# Fat body Golgi Mgat2-TurboID labeling versus a no-ligase lacZ control in Drosophila melanogaster larval hemolymph at the onset of wing disc repair

The biotin ligase TurboID was fused to Mgat2, a Golgi enzyme that builds complex N-glycans, and expressed in the larval fat body, so that proteins passing through fat body Golgi become biotinylated in biotin-fed larvae. Biotinylated proteins were captured from cell-free hemolymph on NeutrAvidin beads. Larvae were sampled at 0 h after ablation, when the toxin-driven damage to the wing disc ends and repair begins. Control larvae express lacZ and no ligase.

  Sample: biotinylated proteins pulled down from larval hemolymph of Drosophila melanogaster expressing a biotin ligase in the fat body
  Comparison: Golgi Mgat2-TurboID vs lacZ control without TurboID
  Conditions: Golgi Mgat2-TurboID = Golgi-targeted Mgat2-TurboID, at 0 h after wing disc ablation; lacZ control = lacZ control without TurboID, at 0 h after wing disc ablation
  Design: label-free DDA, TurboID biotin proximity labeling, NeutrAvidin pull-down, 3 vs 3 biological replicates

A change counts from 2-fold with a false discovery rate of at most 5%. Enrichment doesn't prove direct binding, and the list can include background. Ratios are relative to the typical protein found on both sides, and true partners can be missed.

Of 147 proteins tested, 45 were enriched.

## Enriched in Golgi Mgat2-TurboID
Larval serum protein 1 alpha chain (Lsp1alpha): 1400x, q=6e-07; Larval serum protein 2, isoform B (Lsp2): 950x, q=7e-07; Protein disulfide-isomerase (Pdi): 740x, q=0.0002; GEO09079p1 (Obp99b): 500x, q=4e-05; CG2444, isoform A (CG2444): 360x, q=6e-06; Larval serum protein 1 beta, isoform B (Lsp1beta): 280x, q=7e-07; CG5390, isoform A (CG5390-RA): 260x, q=3e-05; Imaginal disk growth factor 6 (Idgf6): 250x, q=3e-06; GH20802p (Dmel\CG2233): 190x, q=9e-06; Gelsolin (Gel): 160x, q=6e-06; Larval serum protein 1 gamma chain (Lsp1gamma): 120x, q=7e-07; Protein bangles and beads (bnb): 110x, q=0.0002; HL01444p (NimB2): 98x, q=0.0001; Fondue, isoform B (fon): 76x, q=3e-05; Protein disulfide-isomerase (ERp60): 73x, q=1e-05; Endoribonuclease Arlr (Arlr): 58x, q=9e-05; Peptidoglycan-recognition protein SD (PGRP-SD): 52x, q=0.0002; Tiggrin, isoform B (Tig): 22x, q=2e-05.
Apolipophorins (apolpp): 21x, q=3e-05; Laminin subunit alpha (LanA): 19x, q=0.001; Crossveinless d (cv-d): 12x, q=0.005; CG15717-PA (Dmel\CG15717): 10x, q=0.005; CG6687 protein (Spn88Eb): 7.7x, q=0.0005; Hemolectin, isoform B (Hml): 6.5x, q=0.002; GH10112p (nec): 6.4x, q=0.04; CG4408, isoform A (CG4408): 3.9x, q=0.02; CG9911, isoform A (CG9911): 2.7x, q=0.04.

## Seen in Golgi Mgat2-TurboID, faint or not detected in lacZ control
Immune induced molecule 33, isoform A (IM33): 3/3 replicates; Protein Turandot A (TotA): 3/3 replicates; Chitinase-like protein Idgf4 (Idgf4): 3/3 replicates; Sulfhydryl oxidase (CG4670): 3/3 replicates; CG9691, isoform A (CG9691): 3/3 replicates; Phospholipase A2 (CG1672): 3/3 replicates; GEO07291p1 (Obp99c): 3/3 replicates; LP21446p (Dmel\CG18563): 3/3 replicates; RH15675p (Dmel\CG16713): 3/3 replicates; CG5080, isoform A (CG5080): 3/3 replicates; Niemann-Pick type C-2g, isoform A (Npc2g): 3/3 replicates; Odorant-binding protein 99a (Obp99a): 3/3 replicates; Ferritin (Fer2LCH): 3/3 replicates; Cystatin-like protein (Cys): 3/3 replicates; Uncharacterized protein (Dmel\CG42846): 3/3 replicates.
Collagen alpha-1(IV) chain (Col4a1): 3/3 replicates; Chitinase-like protein Idgf2 (Idgf2): 3/3 replicates; Thioester-containing protein 4, isoform C (Tep4): 3/3 replicates.

The hexamerins Lsp1 alpha and Lsp2 lead the list, followed by Pdi, odorant-binding protein 99b and imaginal disc growth factors, all products of the fat body secretory pathway. Immune and clotting proteins such as PGRP-SD, NimB2, Hemolectin, Tiggrin and Fondue also rise. Hemolectin is made mainly by hemocytes, so some hemolymph proteins may be picked up without being fat body products.